**HexCer 41:1;O3**

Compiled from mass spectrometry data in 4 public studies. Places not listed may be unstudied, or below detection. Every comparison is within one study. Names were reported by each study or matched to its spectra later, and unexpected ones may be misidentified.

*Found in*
HCT116 spheroids (Homo sapiens): 1 study
HT-29 spheroids (Homo sapiens): 1 study
feces (Mus musculus): 1 study
small intestine (Mus musculus): 1 study
adipose tissue (Mus musculus): 1 study
gastrocnemius muscle (Rattus norvegicus): 1 study
white adipose tissue (Rattus norvegicus): 1 study